== EEF1G (Elongation factor 1-gamma) in Homo sapiens [P26641] (entries 1 to 252 of 1512) ==

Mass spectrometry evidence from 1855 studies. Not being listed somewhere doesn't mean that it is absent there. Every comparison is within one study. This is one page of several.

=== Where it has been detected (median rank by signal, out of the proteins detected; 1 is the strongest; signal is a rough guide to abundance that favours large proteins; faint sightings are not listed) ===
• HEK293A cells [rank 2 of 4400 (1 study)]
• HEK293 Flp-In cells [rank 20 of 8400 (1 study)]
• KM12C cells [rank 19 of 6800 (1 study)]
• EGI-1 cells [rank 19 of 5800 (1 study)]
• HFE145 cells [rank 15 of 2400 (1 study)]
• 293T cells (Homo sapiens with Severe acute respiratory syndrome coronavirus 2) [rank 28 of 7600 (1 study)]
• Purkinje cells [rank 24 of 3400 (1 study)]
• OECM-1 cells [rank 34 of 6700 (1 study)]
• trophectoderm-like cells [rank 39 of 8600 (1 study)]
• KM12 cells [rank 32 of 5500 (2 studies, 7 to 56)]
• Flp-In 293 cells [rank 38 of 7700 (1 study)]
• NIH:OVCAR-3 cells [rank 32 of 4900 (1 study)]
• LNCaP AI cells [rank 38 of 6700 (1 study)]
• A673 cells [rank 36 of 5900 (2 studies, 15 to 57)]
• 293T cells [rank 34 of 5400 (2 studies, 28 to 41)]
• Flp-In T-REx 293 cells [rank 43 of 8300 (1 study)]
• JHOC-5 cells [rank 40 of 6900 (2 studies, 22 to 59)]
• A1847 cells [rank 33 of 4400 (1 study)]
• MDA-MB-415 cells [rank 32 of 4000 (1 study)]
• MKN45 cells [rank 25 of 2400 (1 study)]
• tumor pericytes [rank 40 of 5600 (1 study)]
• MM6 cells [rank 42 of 5900 (1 study)]
• ACH-3P cells [rank 28 of 2600 (1 study)]
• embryo [rank 19 of 1200 (1 study)]
• KG-1a cells [rank 43 of 6000 (1 study)]
• 1321N1 cells [rank 58 of 11000 (1 study)]
• H4 neuroglioma cells [rank 33 of 3500 (1 study)]
• PSN1 cells [rank 53 of 8900 (1 study)]
• JeKo-1 cells [rank 42 of 5500 (1 study)]
• KG-1 cells [rank 44 of 6000 (1 study)]
• QBI-293 cells [rank 49 of 7000 (1 study)]
• MNT-1 cells [rank 45 of 5800 (2 studies, 20 to 70)]
• LX-2 cells [rank 51 of 7300 (2 studies, 45 to 57)]
• SET-2 cells [rank 46 of 5900 (1 study)]
• SCC61 cells [rank 35 of 3300 (1 study)]
• HCC1937 cells [rank 39 of 4100 (1 study)]
• glioma stem cells [rank 52 of 7000 (3 studies, 40 to 270)]
• JSQ-3 cells [rank 36 of 3300 (1 study)]
• CaOV3 cells [rank 45 of 5000 (1 study)]
• SW1710 cells [rank 32 of 2500 (1 study)]
• exocrine pancreas [rank 48 of 5800 (2 studies, 39 to 58)]
• A431/CCKBR cells [rank 38 of 3500 (1 study)]
• HEK293T cells (Homo sapiens with Severe acute respiratory syndrome coronavirus 2) [rank 47 of 5200 (1 study)]
• gingival fibroblasts (Homo sapiens with Human alphaherpesvirus 1) [rank 47 of 5200 (1 study)]
• AC16 cells [rank 53 of 6500 (2 studies)]
• SNU-423 cells [rank 54 of 6600 (1 study)]
• osteosarcoma cells [rank 56 of 7100 (1 study)]
• UM-UC-3 cells [rank 43 of 4100 (2 studies, 36 to 50)]
• SQ20B cells [rank 38 of 3200 (1 study)]
• DU145 cells [rank 53 of 6200 (2 studies, 28 to 78)]
• gastric tumor tissue [rank 26 of 1500 (1 study)]
• NCI-H23 cells [rank 50 of 5400 (2 studies, 46 to 55)]
• SNU-C5 cells (Homo sapiens with Escherichia coli) [rank 66 of 9100 (1 study)]
• NCI-H1650 cells [rank 40 of 3300 (1 study)]
• IMR-90 cells [rank 60 of 7500 (1 study)]
• SK-MEL-239 cells [rank 48 of 4700 (1 study)]
• SaOS-2 cells [rank 52 of 5400 (2 studies, 41 to 62)]
• SNU-C5 cells [rank 63 of 8000 (1 study)]
• KM12SM cells [rank 58 of 6700 (1 study)]
• RD cells [rank 62 of 7700 (2 studies, 57 to 68)]
• cultured cancer cells [rank 65 of 8300 (1 study)]
• ES-2 cells [rank 50 of 4800 (1 study)]
• 1BR3-hTERT cells [rank 62 of 7400 (1 study)]
• SK-MEL-147 cells [rank 65 of 8000 (1 study)]
• WM239A cells [rank 62 of 7200 (1 study)]
• triple-negative breast cancer cells [rank 35 of 2300 (1 study)]
• DAOY cells [rank 57 of 5900 (2 studies, 38 to 76)]
• PLB-985 cells [rank 57 of 5900 (1 study)]
• LN-229 cells [rank 33 of 2000 (2 studies, 32 to 34)]
• NCH82 cells [rank 38 of 2600 (1 study)]
• MEG-01 cells [rank 64 of 7300 (2 studies, 32 to 96)]
• neural stem cells [rank 69 of 8400 (2 studies, 38 to 100)]
• Expi293F cells [rank 44 of 3400 (1 study)]
• CHP-212 cells [rank 33 of 1900 (1 study)]
• OE19 cells [rank 43 of 3200 (1 study)]
• VM-Cub-1 cells [rank 37 of 2400 (1 study)]
• SeAx cells [rank 45 of 3500 (1 study)]
• MFM223 and MDA-MB-231 cells [rank 64 of 6900 (1 study)]
• OE33 cells [rank 52 of 4600 (2 studies, 39 to 65)]
• MAST109 cells [rank 72 of 8700 (1 study)]
• LPS141 cells [rank 70 of 8200 (1 study)]
• U-87 MG cells [rank 56 of 5200 (4 studies, 22 to 87)]
• Mono-Mac-6 cells [rank 61 of 6000 (1 study)]
• NT2-D1 cells [rank 55 of 4800 (1 study)]
• RKO cells [rank 58 of 5200 (9 studies, middle half 56 to 100)]
• HUVEC-CS cells [rank 62 of 5900 (1 study)]
• OVCAR-8 cells [rank 63 of 6000 (3 studies, 49 to 150)]
• WPMY-1 cells [rank 45 of 3100 (1 study)]
• neuroepithelial stem cells [rank 47 of 3200 (1 study)]
• SKM-1 cells [rank 64 of 6000 (1 study)]
• hESC-derived organoids [rank 70 of 7200 (1 study)]
• Mast97 cells [rank 78 of 8700 (1 study)]
• A431 cells [rank 66 of 6200 (4 studies, 14 to 130)]
• NCI-H1975 cells [rank 63 of 5500 (2 studies, 50 to 76)]
• OVSAHO cells [rank 61 of 5000 (1 study)]
• KURAMOCHI cells [rank 62 of 5100 (1 study)]
• low-grade serous ovarian cancer cells [rank 51 of 3400 (1 study)]
• gastric cancer cell lines [rank 76 of 7500 (1 study)]
• UT-7 cells [rank 68 of 5900 (1 study)]
• pelvis bone marrow [rank 66 of 5500 (1 study)]
• H1792 cells [rank 48 of 2900 (1 study)]
• BLM cells [rank 79 of 7700 (1 study)]
• RD cells (Homo sapiens with Enterovirus A71) [rank 46 of 2600 (1 study)]
• bone marrow plasma cells [rank 64 of 4900 (2 studies, 41 to 86)]
• Huh7 cells (Homo sapiens with SARS coronavirus) [rank 73 of 6500 (1 study)]
• HaCaT cells (Homo sapiens with Human alphaherpesvirus 1) [rank 70 of 5800 (1 study)]
• SW620 cells [rank 66 of 5000 (6 studies, 17 to 100)]
• NUGC-4 cells [rank 45 of 2300 (1 study)]
• U251 cells [rank 69 of 5400 (3 studies, 54 to 81)]
• skin organoid epidermis [rank 79 of 7100 (1 study)]
• Ewing sarcoma cells [rank 81 of 7300 (1 study)]
• A549 cells (Homo sapiens with Simian adenovirus Y25 with Severe acute respiratory syndrome coronavirus 2) [rank 76 of 6400 (1 study)]
• fibroblasts (Homo sapiens with Human betaherpesvirus 5) [rank 79 of 6900 (1 study)]
• H441 cells [rank 84 of 7600 (3 studies, 29 to 120)]
• HEK293 cells [rank 70 of 5300 (54 studies, middle half 49 to 110)]
• SW1463 cells [rank 90 of 8600 (1 study)]
• cultured breast cell line [rank 81 of 6900 (1 study)]
• lymphoma cell lines [rank 93 of 9100 (1 study)]
• Huh7 cells (Homo sapiens with MERS coronavirus) [rank 81 of 6900 (1 study)]
• HAP1 cells [rank 82 of 7000 (12 studies, middle half 67 to 110)]
• PL45 cells [rank 50 of 2500 (1 study)]
• maternal-fetal contact region [rank 35 of 1200 (1 study)]
• DKFZ-BT40 cells [rank 76 of 5600 (1 study)]
• TT cells [rank 91 of 8100 (1 study)]
• SK-MEL-28 cells [rank 85 of 7000 (2 studies, 67 to 100)]
• T47D cells [rank 66 of 4300 (8 studies, middle half 57 to 98)]
• placenta barrier model [rank 86 of 7000 (1 study)]
• PNT1A cells [rank 75 of 5300 (1 study)]
• HD-MB03 cells [rank 68 of 4300 (2 studies, 54 to 82)]
• T-REx-293 cells [rank 87 of 7100 (2 studies, 56 to 120)]
• T24 cells [rank 68 of 4400 (4 studies, 64 to 140)]
• Panc 10.05 cells [rank 77 of 5500 (1 study)]
• NCI-H292 cells [rank 47 of 2000 (1 study)]
• A375R cells [rank 79 of 5600 (1 study)]
• SiHa cells (Homo sapiens with Human papillomavirus type 16) [rank 66 of 3900 (1 study)]
• 143B cells [rank 71 of 4500 (1 study)]
• IGROV1 cells [rank 76 of 5200 (1 study)]
• pancreatic cancer cells [rank 84 of 6300 (3 studies, 41 to 460)]
• MDA-MB-231 cells [rank 68 of 4100 (40 studies, middle half 46 to 120)]
• MIA PaCa-2 cells [rank 76 of 5100 (13 studies, middle half 73 to 87)]
• pancreatic cancer cell lines [rank 63 of 3500 (1 study)]
• NCI-H2030 cells [rank 86 of 6500 (2 studies, 78 to 93)]
• LS180 cells [rank 110 of 11000 (1 study)]
• HEL cells [rank 79 of 5500 (1 study)]
• BxPC-3 cells [rank 57 of 2800 (4 studies, 51 to 73)]
• HEK293T cells [rank 74 of 4700 (50 studies, middle half 51 to 100)]
• SU.86.86 cells [rank 96 of 7900 (1 study)]
• SW480 cells [rank 87 of 6500 (9 studies, middle half 49 to 100)]
• OV81.2 cells [rank 92 of 7200 (1 study)]
• iPSC-derived endothelial cells [rank 89 of 6700 (1 study)]
• KCNR cells [rank 100 of 8700 (1 study)]
• Ewing sarcoma xenograft tumors (Homo sapiens with Mus musculus) [rank 82 of 5600 (1 study)]
• MUTZ-3 cells [rank 71 of 4200 (1 study)]
• HCCLM3 cells [rank 84 of 5800 (1 study)]
• TIG-3 cells [rank 90 of 6700 (1 study)]
• Caco-2 cells (Homo sapiens with Severe acute respiratory syndrome coronavirus 2) [rank 78 of 5100 (4 studies, 39 to 510)]
• hematopoietic stem cells [rank 65 of 3500 (1 study)]
• Huh7 cells [rank 90 of 6500 (14 studies, middle half 49 to 110)]
• EA.hy926 cells [rank 100 of 7900 (2 studies, 60 to 140)]
• SK-N-BE(2) cells (Homo sapiens with Human alphaherpesvirus 3) [rank 84 of 5600 (1 study)]
• H1299 cells [rank 96 of 7300 (3 studies, 65 to 130)]
• SCaBER cells [rank 83 of 5400 (1 study)]
• fibroblasts (Homo sapiens with human cytomegalovirus) [rank 92 of 6600 (1 study)]
• K562 cells [rank 87 of 5900 (24 studies, middle half 56 to 130)]
• T2 cells [rank 78 of 4700 (1 study)]
• THP-1 cells (Homo sapiens with Semliki Forest virus) [rank 80 of 4900 (1 study)]
• LP-1 cells [rank 100 of 8100 (1 study)]
• MelJuSo cells [rank 82 of 5000 (2 studies, 67 to 96)]
• PC-3 and PC-3M cells [rank 59 of 2600 (1 study)]
• BT40 cells [rank 79 of 4600 (1 study)]
• BJ-5ta cells [rank 93 of 6400 (1 study)]
• SCC13 cells [rank 77 of 4400 (1 study)]
• liver sinusoidal endothelial cells [rank 97 of 6800 (1 study)]
• Caco-2 cells [rank 79 of 4500 (7 studies, 39 to 140)]
• SD-1 cells [rank 89 of 5700 (1 study)]
• A375 cells [rank 88 of 5600 (16 studies, middle half 57 to 110)]
• imBMEP-A cells [rank 70 of 3500 (1 study)]
• metastatic pancreatic ductal adenocarcinoma tumor [rank 99 of 7000 (1 study)]
• ML-2 cells [rank 91 of 5800 (1 study)]
• U1 cells (Homo sapiens with Human immunodeficiency virus 1) [rank 96 of 6400 (1 study)]
• trophoblast stem cells [rank 87 of 5200 (2 studies, 55 to 120)]
• NCI-H1568 cells [rank 100 of 7200 (1 study)]
• CCRF-CEM cells [rank 73 of 3600 (1 study)]
• Caki-1 cells [rank 57 of 2200 (3 studies, 48 to 160)]
• giant cell tumor of bone cells [rank 100 of 7000 (1 study)]
• UPMM2 cells [rank 67 of 3000 (1 study)]
• DKFZ-BT66 cells [rank 93 of 5700 (1 study)]
• HCT116 cells [rank 88 of 5100 (34 studies, middle half 63 to 110)]
• brain microvascular endothelial cells [rank 86 of 4900 (5 studies, 74 to 190)]
• U2OS cells [rank 86 of 4800 (20 studies, middle half 68 to 120)]
• kidney endothelial cells [rank 120 of 8500 (1 study)]
• LS1034 cells [rank 110 of 7900 (1 study)]
• HPB-ALL cells [rank 72 of 3200 (1 study)]
• differentiated neurons [rank 72 of 3200 (1 study)]
• PC-3 cells [rank 97 of 5800 (10 studies, middle half 65 to 130)]
• hTERT RPE-1 cells [rank 110 of 7100 (3 studies, 100 to 200)]
• dermal lymphatic endothelial cells [rank 88 of 4600 (1 study)]
• GAMG cells [rank 110 of 7000 (2 studies, 85 to 130)]
• HEK293T cells (Homo sapiens with Human immunodeficiency virus 2) [rank 37 of 820 (1 study)]
• induced pluripotent stem cells [rank 110 of 7000 (20 studies, middle half 89 to 160)]
• pancreatic β-like cell spheroids [rank 63 of 2400 (1 study)]
• hepatic stellate cells [rank 100 of 6400 (1 study)]
• A549 cells (Homo sapiens with Influenza B virus) [rank 95 of 5300 (1 study)]
• OCI-AML5 cells [rank 100 of 5900 (1 study)]
• OCI-AML3 cells [rank 86 of 4300 (3 studies, 75 to 88)]
• iPSC-derived astrocytes (Homo sapiens with JC polyomavirus) [rank 110 of 7600 (1 study)]
• lung endothelial cells [rank 120 of 8500 (1 study)]
• ACHN cells [rank 77 of 3400 (1 study)]
• MDA-MB-468 cells [rank 99 of 5600 (5 studies, 53 to 140)]
• Ramos cells [rank 89 of 4500 (5 studies, 33 to 220)]
• SK-N-BE(2) cells [rank 110 of 6600 (2 studies, 97 to 120)]
• Kasumi-1 cells [rank 89 of 4500 (3 studies, 73 to 96)]
• vertebra bone marrow [rank 98 of 5400 (1 study)]
• Huh-7 Lunet cells [rank 69 of 2700 (1 study)]
• epithelial cells [rank 71 of 2900 (1 study)]
• HMC3 cells [rank 120 of 8100 (2 studies, 100 to 130)]
• AsPC-1 cells [rank 84 of 4000 (3 studies, 42 to 140)]
• OPM-2 cells [rank 120 of 8100 (1 study)]
• HCC827 cells [rank 90 of 4500 (2 studies, 57 to 120)]
• Huh1 cells [rank 100 of 5900 (2 studies, 98 to 110)]
• LNCaP cells [rank 94 of 5000 (8 studies, middle half 69 to 170)]
• transplanted colon organoids [rank 92 of 4700 (1 study)]
• U-937 cells [rank 94 of 4900 (7 studies, 60 to 140)]
• HT-29 cells [rank 110 of 7100 (6 studies, 59 to 680)]
• MDA-MB-231-LM2 cells [rank 100 of 5600 (1 study)]
• MCF7 and T47D cells [rank 120 of 7400 (1 study)]
• pheochromocytoma cells [rank 82 of 3600 (1 study)]
• SUIT-2.028 cells [rank 57 of 1700 (1 study)]
• jejunal enteroids [rank 110 of 6700 (1 study)]
• bone marrow reticulocytes [rank 57 of 1700 (1 study)]
• blood outgrowth endothelial cells [rank 120 of 8300 (1 study)]
• RS4;11 cells [rank 100 of 5800 (1 study)]
• MRC-5 cells (Homo sapiens with Simian adenovirus Y25 with Severe acute respiratory syndrome coronavirus 2) [rank 110 of 5900 (1 study)]
• HT-1080 cells [rank 98 of 5000 (5 studies, 41 to 130)]
• A549 cells (Homo sapiens with Influenza A virus) [rank 120 of 7100 (4 studies, 62 to 300)]
• brain endothelial cells [rank 130 of 8500 (1 study)]
• LUHMES cells [rank 96 of 4700 (2 studies, 69 to 120)]
• A549 cells (Homo sapiens with Human adenovirus C serotype 5) [rank 100 of 5600 (1 study)]
• CD8+ CAR-T cells [rank 110 of 6400 (1 study)]
• HUVEC [rank 110 of 6000 (7 studies, 71 to 160)]
• HFF-1 cells (Homo sapiens with Human betaherpesvirus 5) [rank 100 of 5100 (1 study)]
• AGS cells [rank 100 of 5300 (3 studies, 93 to 170)]
• LOUCY cells [rank 85 of 3600 (1 study)]
• SW48 cells [rank 82 of 3400 (1 study)]
• HPAF-II cells [rank 74 of 2700 (3 studies, 72 to 95)]
• bronchial epithelial cells (Homo sapiens with Severe acute respiratory syndrome-related coronavirus) [rank 100 of 5400 (1 study)]
• ChiPS4 cells [rank 89 of 3900 (1 study)]
• NB4 cells [rank 100 of 4900 (2 studies, 67 to 130)]
• bone marrow mesenchymal stem cells [rank 91 of 4000 (3 studies, 65 to 390)]
• Calu-3 cells (Homo sapiens with Severe acute respiratory syndrome coronavirus 2) [rank 120 of 7400 (4 studies, 69 to 200)]
• UPMM3 cells [rank 82 of 3200 (1 study)]
• LM3 cells [rank 100 of 5300 (1 study)]